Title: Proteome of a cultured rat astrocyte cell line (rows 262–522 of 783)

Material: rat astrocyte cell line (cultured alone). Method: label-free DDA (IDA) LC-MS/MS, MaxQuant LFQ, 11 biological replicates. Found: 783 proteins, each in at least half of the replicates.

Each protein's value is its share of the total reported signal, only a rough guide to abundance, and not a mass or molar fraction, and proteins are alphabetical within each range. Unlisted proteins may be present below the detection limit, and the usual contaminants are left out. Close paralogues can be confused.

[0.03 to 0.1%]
Alanine--tRNA ligase, cytoplasmic (Aars1); ABRA C-terminal-like (Abracl); Acetyl-CoA acetyltransferase, mitochondrial (Acat1); ATP-citrate synthase (Acly); Actin-related protein 2 (Actr2); Adenylate kinase isoenzyme 1 (Ak1); Aldo-keto reductase family 1 member B1 (Akr1b1); Alpha-aminoadipic semialdehyde dehydrogenase (Aldh7a1); Acidic leucine-rich nuclear phosphoprotein 32 family member A (Anp32a); Acidic leucine-rich nuclear phosphoprotein 32 family member B (Anp32b); Coatomer subunit delta (Arcn1); ADP-ribosylation factor-like protein 3 (Arl3); ADP-ribosylation factor-like protein 8B (Arl8b); Actin-related protein 2/3 complex subunit 1B (Arpc1b); Actin-related protein 2/3 complex subunit 4 (Arpc4); Acid ceramidase (Asah1); Sarcoplasmic/endoplasmic reticulum calcium ATPase 2 (Atp2a2); ATP synthase F(0) complex subunit f, mitochondrial (Atp5mf); ATP synthase peripheral stalk subunit b, mitochondrial (Atp5pb); ATP synthase peripheral stalk subunit d, mitochondrial (Atp5pd); Complement component 1 Q subcomponent-binding protein, mitochondrial (C1qbp); F-actin-capping protein subunit alpha-2 (Capza2).
F-actin-capping protein subunit beta (Capzb); Calcium-regulated heat stable protein 1 (Carhsp1); T-complex protein 1 subunit delta (Cct4); T-complex protein 1 subunit eta (Cct7); Chaperonin subunit 8 (Theta) (Predicted), isoform CRA_a (Cct8); CD63 antigen (Cd63); CD81 antigen (Cd81); Collagen alpha-2(I) chain (Col1a2); Coatomer subunit alpha (Copa); Cytochrome c oxidase subunit 5A, mitochondrial (Cox5a); Cytochrome c oxidase subunit (Cox6b1); Citrate synthase, mitochondrial (Cs); Cystatin-B (Cstb); Catenin (Cadherin associated protein), alpha 1 (Ctnna1); Cathepsin B (Ctsb); Cathepsin D (Ctsd); Cytochrome c, somatic (Cycs); Dolichyl-diphosphooligosaccharide--protein glycosyltransferase 48 kDa subunit (Ddost); ATP-dependent RNA helicase DDX1 (Ddx1); Spliceosome RNA helicase Ddx39b (Ddx39b); DEAD-box helicase 3, X-linked (Ddx3x); DEAD (Asp-Glu-Ala-Asp) box polypeptide 5 (Ddx5).
Enoyl-CoA delta isomerase 1, mitochondrial (Eci1); Eukaryotic translation initiation factor 3 subunit F (Eif3f); Gamma-enolase (Eno2); Ectonucleoside triphosphate diphosphohydrolase 2 (Entpd2); Endoplasmic reticulum resident protein 29 (Erp29); Erp44; Electron transfer flavoprotein subunit beta (Etfb); Uncharacterized protein (F1LUD3); Fatty acid synthase (Fasn); Farnesyl pyrophosphate synthase (Fdps); Mitochondrial fission 1 protein (Fis1); Peptidyl-prolyl cis-trans isomerase FKBP1A (Fkbp1a); Peptidyl-prolyl cis-trans isomerase FKBP9 (Fkbp9); Filamin-C (Flnc); Fibronectin (Fn1); Glucose-6-phosphate 1-dehydrogenase (G6pdx); Alpha glucosidase 2 alpha neutral subunit (Predicted) (Ganab); Rab GDP dissociation inhibitor alpha (Gdi1); Lactoylglutathione lyase (Glo1); Glia maturation factor beta (Gmfb); Guanine nucleotide-binding protein G(i) subunit alpha-2 (Gnai2); Guanine nucleotide-binding protein G(I)/G(S)/G(T) subunit beta-1 (Gnb1).
Gelsolin (Gsn); Glutathione S-transferase alpha-3 (Gsta3); Trifunctional enzyme subunit beta, mitochondrial (Hadhb); Vigilin (Hdlbp); Histone cluster 1 H1 family member c (Hist1h1c); Hexokinase-1 (Hk1); High mobility group protein B1 (Hmgb1); Heterogeneous nuclear ribonucleoprotein D0 (Hnrnpd); Heterogeneous nuclear ribonucleoprotein F (Hnrnpf); Heterogeneous nuclear ribonucleoprotein L (Hnrnpl); Heterogeneous nuclear ribonucleoprotein M (Hnrnpm); 11-beta-hydroxysteroid dehydrogenase 1 (Hsd11b1); 3-hydroxyacyl-CoA dehydrogenase type-2 (Hsd17b10); Isocitrate dehydrogenase [NADP] cytoplasmic (Idh1); Isocitrate dehydrogenase [NAD] subunit alpha, mitochondrial (Idh3a); Interferon-induced transmembrane protein 3 (ifitm3); Integrin alpha-1 (Itga1); Integrin alpha 3 variant A (Itga3); Integrin subunit alpha V (Itgav); Lysosome-associated membrane glycoprotein 1 (Lamp1); Cytosol aminopeptidase (Lap3); Lamin-B1 (Lmnb1).
LIM domain 7 (Lmo7); Heterogeneous nuclear ribonucleoprotein A0 (LOC681410); Core histone macro-H2A.1 (Macroh2a1); Microtubule-associated protein 4 (Map4); Matrin-3 (Matr3); Malic enzyme (Me2); Lactadherin (Mfge8); S-methyl-5-thioadenosine phosphorylase (Mtap); Mitochondrial carrier 2 (Mtch2); Myotrophin (Mtpn); Major vault protein (Mvp); Myosin regulatory light polypeptide 9 (Myl9); Asparaginyl-tRNA synthetase (Nars); Protein NDRG1 (Ndrg1); NADH-ubiquinone oxidoreductase 75 kDa subunit, mitochondrial (Ndufs1); E3 ubiquitin-protein ligase NEDD4 (Nedd4); Nucleoside diphosphate kinase A (Nme1); Nucleobindin-1 (Nucb1); Nucleobindin-2 (Nucb2); Nuclear transport factor 2 (Nutf2); Ornithine aminotransferase, mitochondrial (Oat); Prolyl 4-hydroxylase subunit alpha 2 (P4ha2).
ES1 protein homolog, mitochondrial (P56571); Platelet-activating factor acetylhydrolase IB subunit alpha2 (Pafah1b2); Bifunctional phosphoribosylaminoimidazole carboxylase/phosphoribosylaminoimidazole succinocarboxamide synthetase (Paics); Pcbp2 protein (Pcbp2); Pyruvate dehydrogenase E1 component subunit beta, mitochondrial (Pdhb); Protein disulfide-isomerase A4 (Pdia4); PDZ and LIM domain protein 5 (Pdlim5); ATP-dependent 6-phosphofructokinase, liver type (Pfkl); Prohibitin-2 (Phb2); Serine/threonine-protein phosphatase 2A catalytic subunit alpha isoform (Ppp2ca); Thioredoxin-dependent peroxide reductase, mitochondrial (Prdx3); Protein kinase C substrate 80K-H (Prkcsh); Ribose-phosphate pyrophosphokinase 2 (Prps2); Proteasome subunit alpha type-2 (Psma2); Proteasome subunit alpha type-4 (Psma4); Proteasome subunit alpha type-5 (Psma5); Proteasome subunit alpha type-6 (Psma6); Proteasome subunit alpha type-7 (Psma7); Proteasome subunit beta type-1 (Psmb1); Proteasome subunit beta type-2 (Psmb2); Proteasome subunit beta type-3 (Psmb3); 26S proteasome regulatory subunit 6A (Psmc3).
Proteasome 26S subunit, ATPase 6 (Psmc6); 26S proteasome non-ATPase regulatory subunit 11 (Psmd11); 26S proteasome non-ATPase regulatory subunit 13 (Psmd13); 26S proteasome non-ATPase regulatory subunit 2 (Psmd2); Proteasome (Prosome, macropain) 26S subunit, non-ATPase, 7 (Predicted) (Psmd7); Proteasome activator complex subunit 2 (Psme2); Glycogen phosphorylase, brain form (Pygb); Ras-related protein Rab-11B (Rab11b/Rab11a); Ras-related protein Rab-14 (Rab14); Ras-related protein Rab-2A (Rab2a); Ras-related C3 botulinum toxin substrate 1 (Rac1); UV excision repair protein RAD23 homolog B (Rad23b); GTP-binding nuclear protein Ran (Ran/Rasl2-9); RAN-binding protein 1 (Ranbp1); Arginine--tRNA ligase, cytoplasmic (Rars1); RNA-binding protein 3 (Rbm3); Large ribosomal subunit protein uL16 (Rpl10); Large ribosomal subunit protein uL5 (Rpl11); Large ribosomal subunit protein eL13 (Rpl13); Large ribosomal subunit protein eL14 (Rpl14); Large ribosomal subunit protein eL15 (Rpl15); Large ribosomal subunit protein uL22 (Rpl17).
Large ribosomal subunit protein eL18 (Rpl18); Large ribosomal subunit protein eL21 (Rpl21); Large ribosomal subunit protein eL22 (Rpl22); Large ribosomal subunit protein eL24 (Rpl24); Large ribosomal subunit protein eL27 (Rpl27); Large ribosomal subunit protein uL15 (Rpl27a); Large ribosomal subunit protein uL3 (Rpl3); Large ribosomal subunit protein eL31 (Rpl31); Large ribosomal subunit protein eL8 (Rpl7a); Small ribosomal subunit protein uS8 (Rps15a); Small ribosomal subunit protein uS9 (Rps16); Small ribosomal subunit protein eS17 (Rps17); Small ribosomal subunit protein uS10 (Rps20); Small ribosomal subunit protein eS21 (Rps21); Small ribosomal subunit protein eS24 (Rps24); Small ribosomal subunit protein eS25 (Rps25); Ubiquitin-ribosomal protein eS31 fusion protein (Rps27a/Uba52/Ubb); Small ribosomal subunit protein eS6 (Rps6); Ribosome-binding protein 1 (Rrbp1); Reticulon-4 (Rtn4); SAR1 gene homolog A (S. cerevisiae), isoform CRA_b (Sar1a); Protein transport protein SEC23 (Sec23a).
Protein transport protein Sec31A (Sec31a); Septin-11 (Septin11); SERPINE1 mRNA-binding protein 1 (Serbp1); Protein SET (Set); Sideroflexin-3 (Sfxn3); SH3 domain-binding glutamic acid-rich-like protein (Sh3bgrl); Staphylococcal nuclease domain-containing protein 1 (Snd1); SPARC (Sparc); RCG61762, isoform CRA_d (Srsf7); Hsc70-interacting protein (St13); Stress-induced-phosphoprotein 1 (Stip1); Surfeit 4 (Surf4); RCG31562, isoform CRA_c (Tardbp); T-complex protein 1 subunit alpha (Tcp1); Thy-1 membrane glycoprotein (Thy1); Transmembrane emp24 domain-containing protein 10 (Tmed10); Transmembrane emp24 domain-containing protein 9 (Tmed9); Transmembrane protein 43 (Tmem43); Elongation factor Tu, mitochondrial (Tufm); Ubiquitin-conjugating enzyme E2 N (Ube2n); Cytochrome b-c1 complex subunit 1, mitochondrial (Uqcrc1); Ubiquitin carboxyl-terminal hydrolase (Usp5).
Vesicle-associated membrane protein-associated protein A (Vapa); Non-selective voltage-gated ion channel VDAC3 (Vdac3); Vacuolar protein sorting-associated protein 35 (Vps35); von Willebrand factor A domain-containing protein 5A (Vwa5a); Tryptophan--tRNA ligase, cytoplasmic (Wars1); Xaa-Pro aminopeptidase 1 (Xpnpep1); Exportin-1 (Xpo1); 14-3-3 protein eta (Ywhah).

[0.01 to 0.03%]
Long-chain specific acyl-CoA dehydrogenase, mitochondrial (Acadl); 4-trimethylaminobutyraldehyde dehydrogenase (Aldh9a1); PRA1 family protein 3 (Arl6ip5); Actin-related protein 2/3 complex subunit 2 (Arpc2); Actin-related protein 2/3 complex subunit 3 (Arpc3); Copper transport protein ATOX1 (Atox1); F-actin-capping protein subunit alpha-1 (Capza1); Caveolae-associated protein 3 (Cavin3); Cytochrome c oxidase subunit 4 isoform 1, mitochondrial (Cox4i1); NADH-cytochrome b5 reductase 1 (Cyb5r1); Dynactin subunit 2 (Dctn2); Dihydrolipoyllysine-residue acetyltransferase component of pyruvate dehydrogenase complex, mitochondrial (Dlat); Eukaryotic translation initiation factor 4H (Eif4h); S-formylglutathione hydrolase (Esd); Fatty acid-binding protein 5 (Fabp5); Peptidylprolyl isomerase (Fkbp3); Glucosidase, alpha, acid, isoform CRA_a (Gaa); Glycine--tRNA ligase (Gars1); GCN1 activator of EIF2AK4 (Gcn1); Glutaredoxin-3 (Glrx3); Guanine nucleotide-binding protein G(I)/G(S)/G(T) subunit beta-2 (Gnb2); 3-hydroxyisobutyrate dehydrogenase, mitochondrial (Hibadh); Scaffold protein ILK (Ilk); MICOS complex subunit Mic60 (Immt); Lon protease homolog, mitochondrial (Lonp1); Prolow-density lipoprotein receptor-related protein 1 (Lrp1); 3-mercaptopyruvate sulfurtransferase (Mpst); Myosin heavy chain 14 (Myh14); Nascent polypeptide-associated complex subunit alpha (Naca); N-acetylneuraminate synthase (Nans).
Aminopeptidase (Npepps); Programmed cell death 6-interacting protein (Pdcd6ip); ATP-dependent 6-phosphofructokinase, platelet type (Pfkp); Phosphoglucomutase-1 (Pgm1); D-3-phosphoglycerate dehydrogenase (Phgdh); Phosphatidylinositol transfer protein alpha isoform (Pitpna); Peptidyl-prolyl cis-trans isomerase D (Ppid); Proteasome subunit alpha type-1 (Psma1); Ras-related protein Rab-1B (Rab1b); Large ribosomal subunit protein eL30 (Rpl30); Large ribosomal subunit protein eL36 (Rpl36); Large ribosomal subunit protein uL6 (Rpl9); Small ribosomal subunit protein uS11 (Rps14); Small ribosomal subunit protein uS19 (Rps15); Reticulon-3 (Rtn3); RNA transcription, translation and transport factor (Rtraf); Retinoid-inducible serine carboxypeptidase (Scpep1); Succinate dehydrogenase [ubiquinone] flavoprotein subunit, mitochondrial (Sdha); Succinate dehydrogenase [ubiquinone] iron-sulfur subunit, mitochondrial (Sdhb); Vesicle-trafficking protein SEC22b (Sec22b); Tricarboxylate transport protein, mitochondrial (Slc25a1); Transaldolase (Taldo1); Twinfilin-1 (Twf1); Ubiquitin-conjugating enzyme E2 D2 (Ube2d2/Ube2d3); UDP-glucose:glycoprotein glucosyltransferase 1 (Uggt1).